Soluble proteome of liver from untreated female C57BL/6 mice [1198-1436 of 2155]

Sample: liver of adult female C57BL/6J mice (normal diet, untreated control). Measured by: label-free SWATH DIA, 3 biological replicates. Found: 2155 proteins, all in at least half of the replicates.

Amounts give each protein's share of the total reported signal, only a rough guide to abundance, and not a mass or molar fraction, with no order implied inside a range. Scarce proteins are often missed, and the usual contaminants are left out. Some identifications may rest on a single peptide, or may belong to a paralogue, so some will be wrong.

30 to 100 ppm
Abhd14b (Putative protein-lysine deacylase ABHD14B); Acot12 (Acetyl-coenzyme A thioesterase); Acp2 (Lysosomal acid phosphatase); Adhfe1 (Hydroxyacid-oxoacid transhydrogenase, mitochondrial); Agxt (Alanine--glyoxylate aminotransferase); Ahcyl1 (S-adenosylhomocysteine hydrolase-like protein 1); Aldoa (Fructose-bisphosphate aldolase A); Alkbh3 (Alpha-ketoglutarate-dependent dioxygenase alkB homolog 3); Aox1 (Aldehyde oxidase 1); Apoa4 (Apolipoprotein A-IV); Arrb2 (Beta-arrestin-2); Asah2 (Neutral ceramidase); Azgp1 (Zinc-alpha-2-glycoprotein); Blmh (Bleomycin hydrolase); C4bpa (C4b-binding protein); Cbx5 (Chromobox protein homolog 5).
Ccar1 (Cell division cycle and apoptosis regulator protein 1); Ccdc12 (Coiled-coil domain-containing protein 12); Cd5l (CD5 antigen-like); Cd68 (Macrosialin); Cdkn2c (Cyclin-dependent kinase 4 inhibitor C); Cfap74 (Cilia- and flagella-associated protein 74); Chmp3 (Charged multivesicular body protein 3); Churc1 (Protein Churchill); Cmc4 (Cx9C motif-containing protein 4); Cnpy4 (Protein canopy homolog 4); COA4 (Cytochrome c oxidase assembly factor 4 homolog, mitochondrial); Cox19 (Cytochrome c oxidase assembly protein COX19); Cox4i1 (Cytochrome c oxidase subunit 4 isoform 1, mitochondrial); Cox7a2 (Cytochrome c oxidase subunit 7A2, mitochondrial); Cpsf7 (Cleavage and polyadenylation specificity factor subunit 7); Csde1 (Cold shock domain-containing protein E1).
Cst3 (Cystatin-C); Cwc15 (Spliceosome-associated protein CWC15 homolog); Cyb5b (Cytochrome b5 type B); Cyp2d26 (Cytochrome P450 2D26); Dctn2 (Dynactin subunit 2); Dctn6 (Dynactin subunit 6); Ddo (D-aspartate oxidase); Dsp (Desmoplakin); Epb41l2 (Band 4.1-like protein 2); Exosc2 (Exosome complex component RRP4); Exosc5 (Exosome complex component RRP46); Exosc8 (Exosome complex component RRP43); Fam25a (Protein FAM25A); Fggy (FGGY carbohydrate kinase domain-containing protein); Ftcd (Formimidoyltransferase-cyclodeaminase); G3bp2 (Ras GTPase-activating protein-binding protein 2).
Gars1 (Glycine--tRNA ligase); Gart (Trifunctional purine biosynthetic protein adenosine-3); Gmds (GDP-mannose 4,6 dehydratase); Gmfb (Glia maturation factor beta); Gstm3 (Glutathione S-transferase Mu 3); Gtpbp3 (5-taurinomethyluridine-[tRNA] synthase subunit GTPB3, mitochondrial); H1-1 (Histone H1.1); Habp4 (Intracellular hyaluronan-binding protein 4); Hcfc1 (Host cell factor 1); Hmgcs1 (Hydroxymethylglutaryl-CoA synthase, cytoplasmic); Hmgn2 (Non-histone chromosomal protein HMG-17); Hnrnph1 (Heterogeneous nuclear ribonucleoprotein H); Igfbp2 (Insulin-like growth factor-binding protein 2); Il1rap (Interleukin-1 receptor accessory protein); Isoc1 (Isochorismatase domain-containing protein 1); Itih1 (Inter-alpha-trypsin inhibitor heavy chain H1).
Khdrbs1 (KH domain-containing, RNA-binding, signal transduction-associated protein 1); Lamtor2 (Ragulator complex protein LAMTOR2); Lamtor3 (Ragulator complex protein LAMTOR3); Lgals9 (Galectin-9); Lin7c (Protein lin-7 homolog C); Lrrfip2 (Leucine-rich repeat flightless-interacting protein 2); Lyve1 (Lymphatic vessel endothelial hyaluronic acid receptor 1); Macroh2a1 (Core histone macro-H2A.1); Mea1 (Male-enhanced antigen 1); Metap1 (Methionine aminopeptidase 1); Mia2 (Melanoma inhibitory activity protein 2); Mt1 (Metallothionein-1); Mt2 (Metallothionein-2); Mtss1 (Protein MTSS 1); Myl1/Myl3 (Myosin light chain 1/3, skeletal muscle isoform); Naaa (N-acylethanolamine-hydrolyzing acid amidase).
Ndufs1 (NADH-ubiquinone oxidoreductase 75 kDa subunit, mitochondrial); Nlgn4l/Nlgn2/Nlgn1 (Neuroligin 4-like); Nmt1 (Glycylpeptide N-tetradecanoyltransferase 1); Nrdc (Nardilysin); Nucb2 (Nucleobindin-2); Nudt3 (Diphosphoinositol polyphosphate phosphohydrolase 1); P01644 (Ig kappa chain V-V region HP R16.7); Paics (Bifunctional phosphoribosylaminoimidazole carboxylase/phosphoribosylaminoimidazole succinocarboxamide synthetase); Palld (Palladin); Palmd (Palmdelphin); Pcbp1 (Poly(rC)-binding protein 1); Pea15 (Astrocytic phosphoprotein PEA-15); Pex7 (Peroxisomal targeting signal 2 receptor); Pf4 (Platelet factor 4); Phf5a (PHD finger-like domain-containing protein 5A); Ppcs (Phosphopantothenate--cysteine ligase).
Ppil1 (Peptidyl-prolyl cis-trans isomerase-like 1); Ppp1r2 (Protein phosphatase inhibitor 2); Prxl2b (Prostamide/prostaglandin F synthase); Psme3ip1 (PSME3-interacting protein); Ptbp2 (Polypyrimidine tract-binding protein 2); Ptp4a1 (Protein tyrosine phosphatase type IVA 1); Pycr3 (Pyrroline-5-carboxylate reductase 3); Pzp (Pregnancy zone protein); Q5EBG8 (Uncharacterized protein C1orf50 homolog); Qsox1 (Sulfhydryl oxidase 1); Rab15 (Ras-related protein Rab-15); Rbm17 (Splicing factor 45); Rpl19 (Large ribosomal subunit protein eL19); Rpl35a (Large ribosomal subunit protein eL33); Rpl36 (Large ribosomal subunit protein eL36); Rpl39 (Large ribosomal subunit protein eL39).
Rras (Ras-related protein R-Ras); S100a10 (Protein S100-A10); Sae1 (SUMO-activating enzyme subunit 1); Sardh (Sarcosine dehydrogenase, mitochondrial); Sec16a (Protein transport protein Sec16A); Selenop (Selenoprotein P); Septin2 (Septin-2); Sf3b1 (Splicing factor 3B subunit 1); Sh3bgrl2 (SH3 domain-binding glutamic acid-rich-like protein 2); Snrpb2 (U2 small nuclear ribonucleoprotein B''); Sorbs3 (Vinexin); Spag7 (Sperm-associated antigen 7); Srp19 (Signal recognition particle 19 kDa protein); Srsf9 (Serine/arginine-rich splicing factor 9); Ssb (Lupus La protein homolog); Tat (Tyrosine aminotransferase).
Tjp1 (Tight junction protein 1); Tollip (Toll-interacting protein); Tstd3 (Thiosulfate sulfurtransferase/rhodanese-like domain-containing protein 3); Washc1 (WASH complex subunit 1); Wbp11 (WW domain-binding protein 11); Wipf1 (WAS/WASL-interacting protein family member 1); Yars1 (Tyrosine--tRNA ligase, cytoplasmic); Ybx3 (Y-box-binding protein 3); Zyx (Zyxin).

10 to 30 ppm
Abcf1 (ATP-binding cassette sub-family F member 1); Acaa2 (3-ketoacyl-CoA thiolase, mitochondrial); Aco1 (Cytoplasmic aconitate hydratase); Aldh5a1 (Succinate-semialdehyde dehydrogenase, mitochondrial); Amdhd2 (N-acetylglucosamine-6-phosphate deacetylase); Anapc13 (Anaphase-promoting complex subunit 13); Apip (Methylthioribulose-1-phosphate dehydratase); Armc1 (Armadillo repeat-containing protein 1); Bckdha (2-oxoisovalerate dehydrogenase subunit alpha, mitochondrial); Cavin2 (Caveolae-associated protein 2); Cct7 (T-complex protein 1 subunit eta); Cd300lg (CMRF35-like molecule 9); Cdkn1b (Cyclin-dependent kinase inhibitor 1B); Cfp (Properdin); Chmp2b (Charged multivesicular body protein 2b); Ckm (Creatine kinase M-type); Clec3b (Tetranectin); Clpp (ATP-dependent Clp protease proteolytic subunit, mitochondrial); Cnot3 (CCR4-NOT transcription complex subunit 3); Col1a2 (Collagen alpha-2(I) chain); Csrp3 (Cysteine and glycine-rich protein 3); Cstf2 (Cleavage stimulation factor subunit 2); Dbnl (Drebrin-like protein); Ddost (Dolichyl-diphosphooligosaccharide--protein glycosyltransferase 48 kDa subunit).
Ddx21 (Nucleolar RNA helicase 2); Ddx6 (Probable ATP-dependent RNA helicase DDX6); Dkc1 (H/ACA ribonucleoprotein complex subunit DKC1); Dnaja1 (DnaJ homolog subfamily A member 1); Dynll1 (Dynein light chain 1, cytoplasmic); Ehhadh (Peroxisomal bifunctional enzyme); Eif3a (Eukaryotic translation initiation factor 3 subunit A); Eif4ebp2 (Eukaryotic translation initiation factor 4E-binding protein 2); Epn1 (Epsin-1); Eprs1 (Bifunctional glutamate/proline--tRNA ligase); Fadd (FAS-associated death domain protein); Farsb (Phenylalanine--tRNA ligase beta subunit); Fto (Alpha-ketoglutarate-dependent dioxygenase FTO); Gabarapl1 (Gamma-aminobutyric acid receptor-associated protein-like 1); Gale (UDP-glucose 4-epimerase); Gbe1 (1,4-alpha-glucan-branching enzyme); Gimap4 (GTPase IMAP family member 4); Glrx3 (Glutaredoxin-3); Gon7 (EKC/KEOPS complex subunit GON7); Hao2 (2-Hydroxyacid oxidase 2); Hexim1 (Protein HEXIM1); Hmgn1 (Non-histone chromosomal protein HMG-14); Hpcal1 (Hippocalcin-like protein 1); Ift25 (Intraflagellar transport protein 25 homolog).
Klrg2 (Killer cell lectin-like receptor subfamily G member 2); Kynu (Kynureninase); Lbr (Delta(14)-sterol reductase LBR); Lin7a (Protein lin-7 homolog A); Mcat (Malonyl-CoA-acyl carrier protein transacylase, mitochondrial); Ncbp2 (Nuclear cap-binding protein subunit 2); Ndufa5 (NADH dehydrogenase [ubiquinone] 1 alpha subcomplex subunit 5); Ndufaf2 (NADH dehydrogenase [ubiquinone] 1 alpha subcomplex assembly factor 2); Nherf2 (Na(+)/H(+) exchange regulatory cofactor NHE-RF2); Nt5c2 (Cytosolic purine 5'-nucleotidase); Nudt9 (ADP-ribose pyrophosphatase, mitochondrial); Nup43 (Nucleoporin Nup43); P01723 (Ig lambda-1 chain V region); Pafah1b1 (Platelet-activating factor acetylhydrolase IB subunit beta); Pafah1b3 (Platelet-activating factor acetylhydrolase IB subunit alpha1); Pcmt1 (Protein-L-isoaspartate(D-aspartate) O-methyltransferase); Pde6d (Retinal rod rhodopsin-sensitive cGMP 3',5'-cyclic phosphodiesterase subunit delta); Pdhx (Pyruvate dehydrogenase protein X component, mitochondrial); Pgm2 (Phosphopentomutase); Pithd1 (PITH domain-containing protein 1); Ppp1r8 (Nuclear inhibitor of protein phosphatase 1); Ppt2 (Lysosomal thioesterase PPT2); Prcp (Lysosomal Pro-X carboxypeptidase); Q9D7E4 (UPF0449 protein C19orf25 homolog).
Rab1b (Ras-related protein Rab-1B); Rab21 (Ras-related protein Rab-21); Rpl24 (Large ribosomal subunit protein eL24); Rpl29 (Large ribosomal subunit protein eL29); Rps24 (Small ribosomal subunit protein eS24); Rtf1 (RNA polymerase-associated protein RTF1 homolog); RTRAF (RNA transcription, translation and transport factor protein); Ruvbl1 (RuvB-like 1); Sat2 (Thialysine N-epsilon-acetyltransferase); Sdhb (Succinate dehydrogenase [ubiquinone] iron-sulfur subunit, mitochondrial); Sds (L-serine dehydratase/L-threonine deaminase); Sf3b4 (Splicing factor 3B subunit 4); Smap (Small acidic protein); Snap29 (Synaptosomal-associated protein 29); Snd1 (Staphylococcal nuclease domain-containing protein 1); Srm (Spermidine synthase); Sumf1 (Formylglycine-generating enzyme); Tbcc (Tubulin-specific chaperone C); Tcerg1 (Transcription elongation regulator 1); Them4 (Acyl-coenzyme A thioesterase THEM4); Tpmt (Thiopurine S-methyltransferase); Ugp2 (UTP--glucose-1-phosphate uridylyltransferase); Upp1 (Uridine phosphorylase 1); Wasf2 (Actin-binding protein WASF2).
Wdr1 (WD repeat-containing protein 1); Wdr44 (WD repeat-containing protein 44); Ywhah (14-3-3 protein eta); Ywhaq (14-3-3 protein theta); Zc3h15 (Zinc finger CCCH domain-containing protein 15); Zc3h18 (Zinc finger CCCH domain-containing protein 18).